**Amfr, E3 ubiquitin-protein ligase AMFR, Mus musculus [Q9R049]**

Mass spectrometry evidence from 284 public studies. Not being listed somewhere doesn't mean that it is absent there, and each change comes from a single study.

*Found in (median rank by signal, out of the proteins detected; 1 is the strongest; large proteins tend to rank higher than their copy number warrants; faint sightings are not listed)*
late 1-cell embryo; #1300 of 5200 (2 studies, 1200 to 1500)
mast cells; #1500 of 6600 (1 study)
MII oocytes; #1400 of 5200 (2 studies)
naive CD4+ T cells; #1300 of 4200 (2 studies, 920 to 1600)
gonadal adipose tissue; #1800 of 6400 (1 study)
cecal submucosal edema; #1000 of 2100 (1 study)
late 2-cell embryo; #1800 of 5200 (2 studies, 1500 to 2000)
embryonic cerebral cortex; #2000 of 6200 (2 studies, 1900 to 2000)
primary hepatocytes; #1800 of 4900 (2 studies, 1800 to 1900)
granulosa cells; #1500 of 3200 (1 study)
CGR8 cells; #2100 of 6000 (1 study)
hippocampal neurons; #2500 of 7300 (2 studies, 2300 to 2700)
Neuro-2a cells; #2100 of 5200 (4 studies, 1200 to 2800)
liver; #2200 of 5300 (64 studies, middle half 1900 to 2600)
pancreatic islets; #2800 of 8400 (3 studies, 1600 to 3000)
hepatocytes; #1900 of 3900 (5 studies, 1200 to 2900)
cortical neurons (Mus musculus with West Nile virus); #2100 of 4800 (1 study)
hepatoma cells; #2900 of 8600 (1 study)
intestinal crypts; #2000 of 3800 (2 studies, 1500 to 2400)
dorsal root ganglion; #3000 of 8800 (2 studies, 2300 to 3800)
embryonic fibroblasts; #2700 of 6900 (11 studies, middle half 2400 to 3900)
Th17 cells; #2600 of 6000 (1 study)
activated CD4+ T cells; #2300 of 4600 (2 studies, 2200 to 2300)
hypothalamus; #2800 of 7100 (3 studies, 2700 to 3900)
cortical neurons; #2600 of 6000 (5 studies, 2200 to 4100)
pancreatic epithelial cells; #2500 of 5400 (1 study)
adipose tissue; #2800 of 6500 (1 study)
induced regulatory T cells; #2100 of 3800 (1 study)
macrophages; #2600 of 5500 (2 studies, 1900 to 3300)
bone marrow; #3100 of 7600 (2 studies, 3000 to 3300)
quadriceps muscle; #2300 of 4000 (1 study)
spleen; #3300 of 8200 (6 studies, 3200 to 5600)
MEF cells; #2600 of 5100 (1 study)
brain endothelial cells; #3200 of 7200 (1 study)
kidney glomerulus; #3500 of 8800 (1 study)
ileum; #3000 of 6100 (1 study)
tenocytes; #3000 of 6200 (1 study)
IMG microglial cells; #3400 of 7700 (2 studies, 2800 to 4100)
gonadal white adipocytes; #3400 of 7600 (1 study)
cerebral cortex; #3200 of 7000 (3 studies, 3000 to 4200)
NSC-34 cells; #3100 of 6300 (1 study)
kidney tubules; #3000 of 6100 (2 studies)
C2C12 cells; #3100 of 6100 (2 studies, 2700 to 3400)
J774A.1 cells; #3000 of 5900 (1 study)
inhibitory forebrain neurons; #2400 of 3800 (1 study)
distal colon; #3100 of 6000 (1 study)
spinal cord stem cell cultures; #3500 of 7700 (1 study)
cortex; #3200 of 6700 (1 study)
small cell lung cancer cells; #3000 of 5700 (1 study)
intestinal epithelial cells; #3400 of 7300 (1 study)
primary myoblasts; #2900 of 5000 (2 studies, 2200 to 3500)
small intestine epithelium; #2800 of 4900 (1 study)
subcutaneous white adipose tissue; #3100 of 6100 (3 studies, 2100 to 4600)
immortalized bone marrow-derived macrophages; #3000 of 5700 (2 studies, 2200 to 3900)
hematopoietic progenitor cells; #3300 of 6600 (1 study)
osteoclasts; #2400 of 3400 (1 study)
proximal colon; #3200 of 5900 (1 study)
prefrontal cortex; #3300 of 6400 (1 study)
ovary; #3400 of 6900 (2 studies, 3000 to 3800)
bone marrow-derived macrophages; #3300 of 6300 (5 studies, 2000 to 4400)
retina; #3400 of 6700 (4 studies, 2500 to 4200)
liver-recruited macrophages; #2900 of 4600 (1 study)
lung; #3800 of 7900 (7 studies, 3000 to 4600)
epididymal white adipose tissue; #3500 of 6700 (2 studies, 3400 to 3600)
mIMCD-3 cells; #3000 of 5100 (2 studies)
T cells; #3700 of 7400 (1 study)
spinal cord macrophages; #3900 of 8400 (1 study)
colon epithelium (Mus musculus with Citrobacter rodentium); #3400 of 6300 (1 study)
cerebellum; #3500 of 6600 (5 studies, 2100 to 4200)
dentate gyrus; #3000 of 4700 (1 study)
lung adenocarcinoma cells; #3200 of 5500 (1 study)
muscle stem cells; #3600 of 6900 (1 study)
glomerulus; #3500 of 6300 (3 studies, 2100 to 3500)
B16-F10 cells; #3800 of 7400 (1 study)
heart; #3500 of 6200 (4 studies, 2700 to 4100)
kidney; #3600 of 6600 (12 studies, middle half 3200 to 4100)
colon; #4000 of 8200 (4 studies, 2800 to 4900)
hippocampus; #3600 of 6700 (10 studies, middle half 3400 to 3900)
cytotoxic T cells; #3600 of 6600 (5 studies, 3000 to 4000)
forebrain excitatory neurons; #3100 of 4700 (1 study)
colon epithelial cells; #3100 of 4700 (3 studies, 3000 to 4800)
microglia; #3700 of 6300 (5 studies, 3000 to 4100)
cardiomyocytes; #3400 of 5500 (1 study)
N9 microglia; #3700 of 6300 (1 study)
RAW264.7 cells; #3500 of 5700 (2 studies, 3300 to 3700)
cultured microglia; #3900 of 7000 (1 study)
NIH-3T3 cells; #3800 of 6800 (3 studies, 2300 to 3800)
astrocytes; #3900 of 6800 (2 studies, 3500 to 4200)
CD8+ T cells; #3900 of 6800 (9 studies, middle half 3800 to 4100)
E0771 cells; #3600 of 6000 (1 study)
brown adipose tissue; #3700 of 6100 (3 studies, 3300 to 4600)
immortalized macrophages; #3300 of 4900 (1 study)
paw skin; #3900 of 6900 (2 studies)
glomeruli; #4700 of 9700 (1 study)
testis; #4300 of 8400 (3 studies, 3600 to 6500)
thalamus; #4500 of 8800 (1 study)
subcutaneous adipose tissue; #4400 of 8700 (1 study)
Ba/F3 cells; #3400 of 4900 (1 study)
brain; #4000 of 6900 (15 studies, middle half 3400 to 4600)
fibroblasts; #4300 of 7900 (1 study)
activated B cells; #4300 of 7800 (2 studies, 3800 to 4700)
MutuDC cells; #4000 of 6400 (1 study)
podocytes; #4200 of 7400 (1 study)
bEnd.3 cells; #3700 of 5600 (1 study)
skeletal muscle; #4300 of 7500 (2 studies, 4100 to 4500)
femur; #3900 of 6200 (1 study)
thymus; #4500 of 7900 (2 studies, 4400 to 4500)
pelvis; #3900 of 6100 (1 study)
bone marrow inflammatory monocytes; #4100 of 6700 (1 study)
visceral adipose tissue; #4700 of 8700 (1 study)
lymph node T cells; #4200 of 7000 (1 study)
forebrain; #4400 of 7600 (1 study)
spermatocytes; #4300 of 7000 (1 study)
intestine; #4500 of 7800 (2 studies, 4300 to 4700)
BV-2 cells; #4600 of 8100 (1 study)
Th2 cells; #4300 of 7200 (2 studies, 3800 to 4900)
CD4+ T cells; #4400 of 7400 (3 studies, 3500 to 4400)
splenic red pulp macrophages; #4100 of 6400 (1 study)
cortical astrocytes; #4200 of 6500 (1 study)
forearm bone; #4100 of 6400 (1 study)
round spermatids; #4300 of 7000 (1 study)
BMA3.1A7 cells; #3800 of 5500 (1 study)
blood progenitor cells; #4700 of 8300 (1 study)
primary neurons; #5000 of 9200 (1 study)
large intestine; #4500 of 7300 (1 study)
anterior presomitic mesoderm; #4600 of 7500 (1 study)
γδT17 cells; #4100 of 6100 (1 study)
embryonic stem cells; #4300 of 6600 (4 studies, 3900 to 4400)
cardiac outflow tract; #4200 of 6200 (1 study)
mini-oocytes; #4200 of 6000 (1 study)
thoracic aorta; #4800 of 7900 (1 study)
posterior presomitic mesoderm; #4900 of 7400 (1 study)
somites; #4900 of 7500 (1 study)
MIN6 cells; #5200 of 8300 (1 study)
spinal cord; #4800 of 6900 (1 study)
pancreatic cancer cells; #4900 of 7100 (1 study)
striatum; #5200 of 7800 (3 studies, 3800 to 5200)
stomach; #5200 of 7700 (3 studies, 3900 to 5500)
Hepa 1-6 cells; #5300 of 7800 (1 study)

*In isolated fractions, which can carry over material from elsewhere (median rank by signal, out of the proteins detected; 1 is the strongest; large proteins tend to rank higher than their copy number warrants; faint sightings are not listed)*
bone marrow, membranes; #1100 of 8500 (1 study)
bone marrow-derived dendritic cells, phagosomes; #590 of 2300 (1 study)
mesothelial cells, membranes; #1400 of 6000 (1 study)
small intestinal epithelial cells, membranes; #1700 of 6400 (1 study)

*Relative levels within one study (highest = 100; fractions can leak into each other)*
late 1-cell embryo 100, MII oocytes 90, late 2-cell embryo 78, 4-cell embryo 55, down to morula 22
liver 100, kidney 77, brain 49
subcutaneous white adipose tissue 100, gonadal adipose tissue 93, liver 51, spleen 40, down to brain 23
dorsal spinal cord 100, dorsal root ganglion 40, paw skin 16
fractions of neural stem cells: whole 100, nucleus 93, cytosol 26
fractions of 4T1 cells: blebbisomes 100, motile vesicles 56, 2800 g pellet 25, large extracellular vesicles 19

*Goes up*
LPS + IL-4 stimulation vs naive, in primary B cells from mouse lymph nodes, activated in culture: 6.4× (n=3)
activated vs naive, in primary B cells from mouse lymph nodes: 4× (n=3)
LPS and IL-4 (24 h) vs naive, in CD19+ B cells sorted from lymph nodes of adult C57BL/6 mice: 3.1× (n=3)
anti-CD40 (40 h) vs naive, in B cells purified from lymph nodes of adult C57BL/6 mice: 1.9× (n=3)
anti-CD40 + IL-4 (40 h) vs naive, in B cells purified from lymph nodes of adult C57BL/6 mice: 4.2× (n=3)
anti-IgM (40 h) vs naive, in B cells purified from lymph nodes of adult C57BL/6 mice: 3.7× (n=3)
anti-IgM + anti-CD40 (40 h) vs naive, in B cells purified from lymph nodes of adult C57BL/6 mice: 3.6× (n=3); this study has 2 more such comparisons
Compound 27 Elovl1 inhibitor (5 days) vs vehicle, in cytoplasmic fraction of bone marrow cells from INR leukemic mice co-cultured with bone marrow endothelial cells: 1.6× (n=3)
CD3/CD28 activation for 24 h vs non-stimulated, empty vector, in primary CD4+ T cells from mice transduced with an empty vector: 1.8× (n=4)
CD3/CD28 activation for 48 h vs non-stimulated, empty vector, in primary CD4+ T cells from mice transduced with an empty vector: 2.1× (n=4)
CD3/CD28 stimulation for 48 h vs not stimulated, Foxk1 knockout, in CD8+ T cells from wild-type mice: 2.7× (n=4)
wild-type C. rodentium-attached cells (6 dpi) vs uninfected, in EpCAM+ colonic epithelial cells sorted from distal colon of C57BL/6 mice: 2× (n=3)
CRM12 C. rodentium-attached cells (6 dpi) vs uninfected, in EpCAM+ colonic epithelial cells sorted from distal colon of C57BL/6 mice: 1.6× (n=3)
48 h of epiblast-like cell induction vs untreated, in mouse embryonic stem cells (E14TG2a) differentiated towards epiblast-like cells: 2× (n=4)
72 h of epiblast-like cell induction vs untreated, in mouse embryonic stem cells (E14TG2a) differentiated towards epiblast-like cells: 2.4× (n=4)
wild-type Citrobacter rodentium infection vs uninfected, in intestinal epithelial cells isolated from the colon of mice: 1.3× (n=2)
DEN-induced tumor vs nontumor tissue of DEN-treated mice, in mitochondria isolated from liver of adult C3H/HeJ mice: 2.2× (n=9)
HPRT1 DsiRNA lipid nanoparticles vs no lipid nanoparticles, wild type, in liver of mice: 2.2× (n=3)
hepatocyte-specific Atg7 knockout vs control, in cytoplasmic fraction of livers from 3-month-old C57BL/6 mice: 2.2×
Ndufs4 knockout vs non-targeting control, in allograft tumors of mouse melanoma cells grown in C57BL/6 mice: 1.5× (n=4)
postnatal day 5 vs day 2, in oocytes isolated from mouse ovaries: 2.4× (n=6)
early pachytene vs zygotene spermatocytes, in sorted male germ cells from mouse testis: 1.6× (n=3)

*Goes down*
8-cell embryo vs 4-cell embryo, in mouse oocytes and preimplantation embryos: 2.2× (n=3)
Eif4a1 knockout vs wild type, in splenic B cells from Cd23-cre mice activated for 24 h on CD40L-expressing feeder cells with IL-4: 1.9× (n=3)
cycloheximide vs none, during 4.5 h anti-CD3 restimulation, wild type, in in vitro activated cytotoxic T lymphocytes from mouse, maintained in IL-2: 1.9× (n=4)
cycloheximide vs none, during 4.5 h anti-CD3 restimulation, Usp30 knockout, in in vitro activated cytotoxic T lymphocytes from mouse, maintained in IL-2: 1.6× (n=4)
day 3 vs day 0 of reprogramming, wild-type, in mouse embryonic fibroblasts and early iPSC colonies during reprogramming with Yamanaka factors: 2.1× (n=3)
day 3 vs day 0 of reprogramming, CYLD-deficient, in mouse embryonic fibroblasts and early iPSC colonies during reprogramming with Yamanaka factors: 2.7× (n=3)
200 nM halofuginone (5 h) vs untreated, in eIF2α S/S cells, in mouse embryonic fibroblasts with wild-type eIF2α (S/S): 1.4× (n=2)
Clpp knockout vs control, both with non-targeting siRNA, in immortalized mouse embryonic fibroblasts: quantified only in control (n=3)
Lonp1 siRNA knockdown (48 h) vs non-targeting siRNA, in immortalized mouse embryonic fibroblasts: quantified only in control (n=3)
Clpp knockout plus Lonp1 knockdown vs control, in immortalized mouse embryonic fibroblasts: quantified only in control (n=3)
medium from Atg7 knockout adipocytes vs medium from wild type adipocytes, both on high-fat diet, in medium conditioned for 24 h by gonadal white adipose tissue adipocytes from high-fat-diet-fed mice: 1.5× (n=4)
IgE and IL-4 vs untreated, in cultured primary mouse mast cells: 1.9× (n=4)
IgE, IL-4 and IL-33 vs untreated, in cultured primary mouse mast cells: 1.8× (n=4)
4 weeks vs 1 week of age, in spleen of C57BL/6J mice: 1.6× (n=10)

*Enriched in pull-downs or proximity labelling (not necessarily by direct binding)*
FAM134B1/FAM134B2 complex pull-down vs uninduced control, in BiCAP GFP-trap pull-downs of FAM134B1-Venus fragment complexes from C2C12 myotubes: quantified only in Myotube B1/B2 dox (n=4)

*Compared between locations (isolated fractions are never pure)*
MoVes vs large EVs, in extracellular vesicles from mouse 4T1 breast cancer cells: 2.4× higher (n=3)
dorsal spinal cord vs dorsal root ganglia, in Mus musculus: 2.4× higher (n=6)
kidney vs brain, in Mus musculus: 1.5× higher (n=2)
kidney vs liver, ZT4, in Mus musculus nuclear extract: 2.1× lower (n=3)
kidney vs liver, ZT7, in Mus musculus nuclear extract: 3.7× lower (n=3)
liver vs brain, in Mus musculus: 1.7× higher (n=2)
liver vs brain, in Mus musculus: 2× higher (n=2)
lung vs liver, ZT7, in Mus musculus nuclear extract: 3.4× lower (n=3)
nucleus vs cytosol, in mouse neural stem cells: 2.7× higher (n=4)
pDC vs cDC1, in Mus musculus: 3.9× higher (n=4)
pDC vs cDC2, in Mus musculus: 1.9× higher (n=4)

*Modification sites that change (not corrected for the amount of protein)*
S509 phosphorylation (Q9R049): long-acting glucagon analogue vs vehicle, chow diet, in liver of mice: 3.3× higher (n=4)
S542 phosphorylation (Q9R049): BCNU and auranofin (2 h) vs untreated, both stimulated with insulin, in 3T3-L1 adipocytes differentiated in culture from fibroblasts: 2.1× higher (n=4)
S542 phosphorylation (Q9R049): insulin stimulation vs no insulin, both untreated, in 3T3-L1 adipocytes differentiated in culture from fibroblasts: quantified only in control insulin (n=4)
S542 phosphorylation (Q9R049): insulin (100 nM, 10 min) vs no insulin, in control cells, in mouse 3T3-L1 adipocytes differentiated in culture: 9.2× higher (n=6)
S542 phosphorylation (Q9R049): insulin (100 nM, 10 min) vs no insulin, in dexamethasone-treated cells, in mouse 3T3-L1 adipocytes differentiated in culture: 9.9× higher (n=4)
S542 phosphorylation (Q9R049): insulin (100 nM, 10 min) vs no insulin, in TNF-treated cells, in mouse 3T3-L1 adipocytes differentiated in culture: 10× higher (n=4)
S542 phosphorylation (Q9R049): insulin (100 nM, 10 min) vs no insulin, in MPQ-treated cells, in mouse 3T3-L1 adipocytes differentiated in culture: 19× higher (n=4); this study has 5 more such comparisons
S542 phosphorylation (Q9R049): quizartinib (24 h) vs untreated, in mouse Ba/F3 cells expressing FLT3-ITD with the insertion in the juxtamembrane domain: 2.1× lower (n=4)
S542 phosphorylation (Q9R049): pilocarpine-induced status epilepticus vs mock treatment, both 4 h after, diazepam given to both, in hippocampus of adult male C57BL/6N mice: 2× higher (n=4)
S542 phosphorylation (Q9R049): BVD-523 vs no inhibitor, Erk1 R84S, day 3, in mouse NIH3T3 cell clones stably expressing human Erk1: 2.6× lower (n=3)